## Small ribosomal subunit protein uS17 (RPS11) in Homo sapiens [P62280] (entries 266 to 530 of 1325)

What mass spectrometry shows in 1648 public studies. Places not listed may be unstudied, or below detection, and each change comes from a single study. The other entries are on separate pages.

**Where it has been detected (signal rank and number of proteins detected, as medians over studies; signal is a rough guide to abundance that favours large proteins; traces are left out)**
HPB-ALL cells: rank 210 of 3200 (1 study)
C1R cells: rank 170 of 2200 (1 study)
adipose-derived stem cells: rank 200 of 3100 (1 study)
BxPC-3 cells: rank 210 of 3300 (3 studies, 210 to 300)
A549 cells (Homo sapiens with Influenza B virus): rank 270 of 5300 (1 study)
Ewing sarcoma cells: rank 310 of 7300 (1 study)
ECRF24 cells: rank 210 of 3300 (1 study)
HFE145 cells: rank 180 of 2400 (1 study)
RPE1 cells: rank 200 of 3000 (6 studies, 61 to 320)
PC-3 and PC-3M cells: rank 190 of 2600 (1 study)
ME-1 cells: rank 280 of 5800 (1 study)
RPMI-8226 cells: rank 260 of 4900 (3 studies, 230 to 540)
HFF-1 cells: rank 260 of 4700 (4 studies, 74 to 340)
H441 cells: rank 330 of 7600 (3 studies, 240 to 660)
MOLM-13 cells: rank 260 of 4800 (4 studies, 240 to 630)
bladder cancer cell lines: rank 260 of 4900 (1 study)
midbrain organoids: rank 300 of 6300 (1 study)
H1299 cells: rank 320 of 7300 (3 studies, 40 to 340)
A549-ACE2 cells: rank 290 of 5700 (3 studies, 250 to 300)
ARPE-19 cells: rank 310 of 6600 (2 studies, 150 to 470)
HMy2.C1R cells: rank 330 of 7700 (1 study)
brain organoids (Homo sapiens with Oropouche virus): rank 280 of 5200 (1 study)
A673 cells: rank 290 of 5900 (2 studies)
fibroblasts (Homo sapiens with human cytomegalovirus): rank 310 of 6600 (1 study)
lentoid bodies: rank 360 of 8700 (1 study)
T24 cells: rank 250 of 4400 (4 studies, 200 to 410)
articular chondrocytes: rank 240 of 4000 (2 studies, 240 to 250)
Burkitt lymphoma tumor: rank 270 of 4900 (1 study)
SeAx cells: rank 230 of 3500 (1 study)
SQ20B cells: rank 220 of 3200 (1 study)
U-87 MG cells: rank 280 of 5200 (4 studies, 230 to 330)
cardiac microtissue: rank 220 of 3300 (1 study)
LNCaP cells: rank 270 of 5000 (8 studies, middle half 160 to 460)
prostate cancer cells: rank 260 of 4500 (4 studies, 73 to 710)
OVSAHO cells: rank 270 of 5000 (1 study)
MUTZ-3 cells: rank 250 of 4200 (1 study)
HFF-1 cells (Homo sapiens with Human betaherpesvirus 5): rank 280 of 5100 (1 study)
LM3 cells: rank 280 of 5300 (1 study)
colon: rank 230 of 3500 (10 studies, middle half 180 to 510)
KG-1a cells: rank 300 of 6000 (1 study)
umbilical vein endothelial cells: rank 250 of 4100 (6 studies, 170 to 300)
testicular peritubular cells: rank 200 of 2600 (2 studies, 190 to 210)
THP-1 cells: rank 260 of 4400 (20 studies, middle half 150 to 350)
Expi293F cells: rank 230 of 3400 (1 study)
luminal progenitor cells: rank 300 of 5800 (1 study)
iPSC-derived endothelial cells: rank 330 of 6700 (1 study)
peripheral blood leukemia cells: rank 300 of 5600 (3 studies, 280 to 320)
memory T cells: rank 300 of 5500 (1 study)
HSMM-C3 cells: rank 260 of 4100 (1 study)
head and neck squamous cell carcinoma tumor: rank 380 of 9200 (1 study)
RMG-1 cells: rank 200 of 2500 (1 study)
ML-2 cells: rank 310 of 5800 (1 study)
neuroblastoma cells: rank 160 of 1600 (3 studies, 160 to 380)
GSC456 glioblastoma stem cells: rank 340 of 7000 (1 study)
A431/CCKBR cells: rank 240 of 3500 (1 study)
dermal fibroblasts: rank 300 of 5300 (10 studies, middle half 200 to 380)
CD3+ T cells: rank 230 of 3100 (1 study)
RH36 cells: rank 270 of 4300 (1 study)
LUHMES cells: rank 280 of 4700 (2 studies, 130 to 430)
SU-DIPGXIII cells: rank 210 of 2600 (1 study)
N/TERT-1 keratinocytes: rank 340 of 6900 (1 study)
Kasumi-1 cells: rank 280 of 4500 (3 studies, 180 to 710)
MCF10A cells: rank 240 of 3400 (11 studies, middle half 150 to 360)
P12-ICHIKAWA cells: rank 240 of 3300 (1 study)
iPSC-derived neurons: rank 340 of 6800 (6 studies, 140 to 680)
PC-3 cells: rank 330 of 6400 (9 studies, middle half 200 to 360)
aortic endothelial cells: rank 320 of 6100 (2 studies, 170 to 470)
PL-21 cells: rank 310 of 5700 (1 study)
D283 Med cells: rank 400 of 9600 (1 study)
bone marrow mesenchymal stromal cells: rank 290 of 4800 (2 studies, 240 to 340)
conventional CD4+ T cells: rank 230 of 3000 (1 study)
MM.1S cells: rank 310 of 5600 (8 studies, middle half 270 to 390)
regulatory T cells: rank 230 of 3100 (1 study)
differentiated neural progenitor cells: rank 320 of 5900 (1 study)
pancreatic stellate cells: rank 210 of 2600 (2 studies, 210 to 220)
colorectal adenoma: rank 300 of 5200 (2 studies, 250 to 350)
OMM2.3 cells: rank 240 of 3300 (1 study)
HPAF-II cells: rank 260 of 3800 (2 studies, 150 to 370)
hCMEC/D3 cells: rank 310 of 5500 (2 studies, 200 to 420)
MDA-MB-231 cells: rank 270 of 4100 (40 studies, middle half 200 to 370)
KMS-34 cells: rank 290 of 4700 (1 study)
urothelial cells (Homo sapiens with BK polyomavirus): rank 370 of 7500 (1 study)
maternal-fetal contact region: rank 150 of 1200 (1 study)
pancreatic cancer cells: rank 340 of 6300 (3 studies, 300 to 440)
induced hepatocytes: rank 330 of 5900 (1 study)
bone marrow: rank 270 of 3800 (2 studies, 250 to 290)
peripheral blood AML blasts: rank 320 of 5500 (1 study)
intermediate monocytes: rank 280 of 4100 (1 study)
MCF7 cells: rank 280 of 4100 (38 studies, middle half 210 to 390)
DU145 cells: rank 340 of 6200 (2 studies, 220 to 470)
SUM159PT cells: rank 320 of 5600 (6 studies, 38 to 920)
myoblasts (Homo sapiens with Zika virus): rank 250 of 3300 (1 study)
pelvis: rank 320 of 5400 (1 study)
cerebral organoids: rank 320 of 5400 (9 studies, middle half 220 to 590)
iPSC-derived cardiomyocytes: rank 340 of 6000 (7 studies, 140 to 820)
Caco-2 cells (Homo sapiens with Severe acute respiratory syndrome coronavirus 2): rank 320 of 5100 (4 studies, 74 to 530)
HEK293T cells (Homo sapiens with Human immunodeficiency virus 1): rank 120 of 800 (1 study)
CD4+ T cells: rank 320 of 5200 (4 studies, 260 to 850)
placental villi: rank 250 of 3200 (1 study)
CD34+ bone marrow cells: rank 280 of 4100 (1 study)
monocytes (Homo sapiens with Zika virus): rank 240 of 2800 (1 study)
Caki-2 cells: rank 200 of 2100 (2 studies, 190 to 220)
Caki-1 cells: rank 210 of 2200 (3 studies, 200 to 280)
jejunal enterocytes: rank 350 of 6200 (1 study)
kidney endothelial cells: rank 410 of 8500 (1 study)
A375R cells: rank 340 of 5600 (1 study)
honeycomb cyst airway: rank 270 of 3500 (1 study)
dermal lymphatic endothelial cells: rank 310 of 4600 (1 study)
cancer cell lines: rank 380 of 6900 (2 studies, 95 to 660)
urothelial cells: rank 400 of 7500 (1 study)
keratinocytes: rank 290 of 4100 (6 studies, 51 to 540)
THP-1 macrophages: rank 290 of 4000 (10 studies, middle half 230 to 360)
PEER cells: rank 270 of 3400 (1 study)
podocytes: rank 240 of 2700 (2 studies, 160 to 320)
HLE-B3 cells: rank 310 of 4600 (1 study)
MDA-MB-468 cells: rank 350 of 5600 (5 studies, 180 to 490)
thymus: rank 260 of 3100 (1 study)
cortical plate: rank 240 of 2600 (1 study)
HPDE cells: rank 230 of 2500 (1 study)
brain endothelial cells: rank 430 of 8500 (1 study)
menstrual blood-derived mesenchymal stem cells: rank 170 of 1300 (1 study)
HK-2 cells: rank 320 of 4600 (2 studies, 120 to 510)
SW48 cells: rank 270 of 3400 (1 study)
MCF7 and T47D cells: rank 400 of 7400 (1 study)
skin dermal-epidermal junction: rank 140 of 920 (1 study)
HUVEC-CS cells: rank 360 of 5900 (1 study)
osteoblasts: rank 400 of 7100 (1 study)
DKFZ-BT40 cells: rank 350 of 5600 (1 study)
LGG275 astrocytoma cells: rank 340 of 5300 (1 study)
SUIT-2 cells: rank 230 of 2300 (2 studies, 220 to 240)
HMC3 cells: rank 420 of 8100 (2 studies, 370 to 480)
1BR3-hTERT cells: rank 410 of 7400 (1 study)
HFF-1 cells (Homo sapiens with Monkeypox virus): rank 260 of 3000 (1 study)
HaCaT cells: rank 230 of 2300 (10 studies, middle half 140 to 300)
oral squamous cell carcinoma: rank 320 of 4600 (1 study)
OPM-2 cells: rank 430 of 8100 (1 study)
ventricular zone: rank 240 of 2600 (1 study)
BEAS-2B cells: rank 340 of 5100 (2 studies, 110 to 580)
PL45 cells: rank 240 of 2500 (1 study)
epidermis: rank 210 of 1900 (5 studies, 170 to 680)
kidney tubular epithelial cells: rank 460 of 9200 (1 study)
Caco-2 cells: rank 320 of 4500 (7 studies, 75 to 880)
lung endothelial cells: rank 440 of 8500 (1 study)
SK-N-SH cells (Homo sapiens with Severe acute respiratory syndrome coronavirus 2): rank 330 of 4600 (1 study)
LP-1 cells: rank 440 of 8100 (1 study)
H1688 cells: rank 220 of 2200 (1 study)
alveolar type 2 epithelial cells: rank 250 of 2600 (1 study)
H1975 cells: rank 270 of 3000 (1 study)
EA.hy926 cells: rank 430 of 7900 (2 studies, 360 to 500)
blood outgrowth endothelial cells: rank 440 of 8300 (1 study)
NCI-H1568 cells: rank 410 of 7200 (1 study)
decidua: rank 210 of 1900 (1 study)
colon goblet cells: rank 400 of 6800 (1 study)
cytotrophoblast progenitor cells: rank 260 of 2900 (1 study)
LX-2 cells: rank 420 of 7300 (2 studies, 260 to 580)
lung tumor: rank 340 of 4700 (5 studies, 280 to 2100)
SCC-25 cells: rank 280 of 3300 (1 study)
MKN45 cells: rank 240 of 2400 (1 study)
CuFi-5 cells: rank 300 of 3700 (1 study)
KURAMOCHI cells: rank 350 of 5100 (1 study)
distal colon: rank 200 of 1600 (1 study)
bone marrow reticulocytes: rank 210 of 1700 (1 study)
SK-OV-3 cells: rank 320 of 3900 (5 studies, 140 to 1100)
NCI-H292 cells: rank 230 of 2000 (1 study)
A549 cells (Homo sapiens with Severe acute respiratory syndrome coronavirus 2): rank 320 of 4100 (4 studies, 290 to 440)
NCI-H838 cells: rank 280 of 3100 (1 study)
HSB-2 cells: rank 290 of 3300 (1 study)
skin fibroblasts: rank 320 of 3900 (10 studies, middle half 200 to 430)
renal proximal tubular epithelial cells (Homo sapiens with BK polyomavirus): rank 440 of 7500 (1 study)
stem cell-derived islets: rank 350 of 4700 (1 study)
U2OS cells: rank 360 of 4800 (20 studies, middle half 170 to 500)
WaGa cells (Homo sapiens with Merkel cell polyomavirus): rank 330 of 4200 (1 study)
esophageal epithelium: rank 260 of 2500 (1 study)
vertebra: rank 390 of 5700 (1 study)
HCT-15 cells: rank 400 of 5900 (2 studies, 180 to 610)
renal proximal tubular epithelial cells: rank 450 of 7500 (1 study)
HSC-6 cells: rank 290 of 3200 (1 study)
hESC-derived organoids: rank 440 of 7200 (1 study)
dermal microvascular endothelial cells: rank 430 of 6700 (2 studies, 160 to 690)
proximal colon: rank 200 of 1600 (1 study)
HK-2 cells (Homo sapiens with Severe acute respiratory syndrome coronavirus 2): rank 340 of 4300 (1 study)
jejunal mucosa: rank 420 of 6400 (1 study)
coronary artery endothelial cells: rank 330 of 3900 (4 studies, 83 to 720)
iPSC-derived podocytes: rank 300 of 3400 (1 study)
NB4 cells: rank 370 of 4900 (2 studies, 270 to 460)
Huh7 cells (Homo sapiens with Zika virus): rank 220 of 1800 (1 study)
CHP-212 cells: rank 230 of 1900 (1 study)
BT-20 cells: rank 410 of 6000 (2 studies, 380 to 440)
ascending colon: rank 250 of 2300 (1 study)
MFM223 and MDA-MB-231 cells: rank 440 of 6900 (1 study)
RD cells (Homo sapiens with Enterovirus A71): rank 270 of 2600 (1 study)
iPS cells: rank 310 of 3400 (5 studies, 140 to 560)
esophagus: rank 280 of 2800 (6 studies, 120 to 570)
fibroblastic foci: rank 240 of 2000 (2 studies, 230 to 250)
CaOV3 cells: rank 380 of 5000 (1 study)
epidermal keratinocytes: rank 290 of 2900 (3 studies, 230 to 640)
NB1 cells: rank 490 of 8300 (2 studies, 390 to 590)
ERα-CALUX cells: rank 370 of 4700 (1 study)
DKFZ-BT66 cells: rank 410 of 5700 (1 study)
nasal epithelium ALI culture (Homo sapiens with Severe acute respiratory syndrome coronavirus 2): rank 360 of 4300 (1 study)
C-33 A cells: rank 200 of 1400 (1 study)
endothelial colony forming cells: rank 500 of 8300 (1 study)
Huh1 cells: rank 420 of 5900 (2 studies, 150 to 680)
cancer-associated fibroblasts: rank 450 of 6700 (2 studies, 320 to 580)
Huh7 cells (Homo sapiens with Dengue virus): rank 240 of 1800 (1 study)
iPSC-derived midbrain dopaminergic neurons: rank 450 of 6800 (2 studies, 390 to 520)
tumor: rank 440 of 6200 (1 study)
fibroblasts: rank 420 of 5700 (6 studies, 160 to 1200)
medulloblastoma tumor: rank 500 of 8300 (1 study)
HFFF2 cells (Homo sapiens with Human betaherpesvirus 5): rank 460 of 6800 (1 study)
myotubes: rank 280 of 2500 (3 studies, 270 to 520)
A-498 cells: rank 410 of 5300 (2 studies, 230 to 590)
Hs 766T cells: rank 270 of 2400 (2 studies, 250 to 300)
nasal epithelium ALI culture: rank 370 of 4300 (1 study)
BT-549 cells: rank 430 of 5900 (4 studies, 200 to 970)
HepaRG cells: rank 260 of 2200 (3 studies, 230 to 410)
gingival epithelial cells: rank 190 of 1100 (1 study)
liver endothelial cells: rank 520 of 8400 (1 study)
colorectal cancer organoids: rank 380 of 4600 (4 studies, 310 to 580)
bone marrow mesenchymal stem cells: rank 360 of 4000 (3 studies, 81 to 660)
iPSC-derived astrocytes: rank 470 of 6800 (4 studies, 320 to 670)
Capan-2 cells: rank 280 of 2400 (3 studies, 190 to 330)
induced neurons: rank 440 of 5900 (5 studies, 240 to 760)
monocyte-derived mature dendritic cells (Homo sapiens with Human alphaherpesvirus 1): rank 360 of 3900 (1 study)
AC16 cells (Homo sapiens with Severe acute respiratory syndrome coronavirus 2): rank 380 of 4400 (1 study)
HCC38 cells: rank 180 of 960 (1 study)
pancreatic ductal adenocarcinoma cells: rank 220 of 1400 (1 study)
pancreatic tumor epithelium: rank 320 of 3200 (1 study)
fibroblasts (Homo sapiens with Human betaherpesvirus 5): rank 480 of 6900 (1 study)
C-28/I2 cells: rank 360 of 3800 (1 study)
intrahepatic cholangiocarcinoma cell lines: rank 300 of 2700 (1 study)
iPSC-derived macrophages: rank 390 of 4500 (4 studies, 320 to 580)
mature monocyte-derived dendritic cells (Homo sapiens with human herpesvirus 2): rank 360 of 3800 (1 study)
breast cell lines: rank 280 of 2300 (1 study)
low-density neutrophils: rank 330 of 3200 (1 study)
transplanted colon organoids: rank 400 of 4700 (1 study)
bone marrow mesenchymal progenitor cells: rank 340 of 3500 (1 study)
HCC1937 cells: rank 370 of 4100 (1 study)
iPSC-derived myoblasts: rank 450 of 5700 (1 study)
organotypic epidermis: rank 480 of 6700 (1 study)
3D bone model: rank 340 of 3300 (1 study)
breast tumor: rank 340 of 3200 (9 studies, middle half 230 to 490)
placenta barrier model: rank 500 of 7000 (1 study)
KBM-7 cells: rank 520 of 7500 (1 study)
monocyte-derived mature dendritic cells (Homo sapiens with Human alphaherpesvirus 2): rank 370 of 3900 (1 study)
mature monocyte-derived dendritic cells: rank 370 of 3800 (1 study)
MNT-1 cells: rank 460 of 5800 (2 studies, 190 to 730)
granulosa cells: rank 380 of 4000 (4 studies, 230 to 1500)
monocyte-derived dendritic cells: rank 280 of 2100 (1 study)
ovarian clear cell carcinoma cells: rank 480 of 6100 (1 study)
LOUCY cells: rank 370 of 3600 (1 study)
cardiac endothelial cells: rank 560 of 8400 (1 study)
T47D cells: rank 400 of 4300 (8 studies, middle half 300 to 630)
SEM cells: rank 560 of 8100 (1 study)
hTERT-BJ-5ta fibroblasts: rank 300 of 2300 (1 study)
SET-2 cells: rank 480 of 5900 (1 study)
pancreatic duct-like organoids: rank 450 of 5200 (2 studies, 280 to 610)
TEX cells: rank 510 of 6800 (1 study)
UM-UC-3 cells: rank 400 of 4100 (2 studies, 200 to 610)
iPSC-derived microglia: rank 430 of 4800 (4 studies, 160 to 600)
pheochromocytoma cells: rank 380 of 3600 (1 study)
CFPAC-1 cells: rank 290 of 2200 (2 studies, 280 to 310)
NUGC cells: rank 300 of 2200 (1 study)
AML cells: rank 480 of 5800 (4 studies, 68 to 1700)
HPAC cells: rank 310 of 2400 (3 studies, 280 to 1000)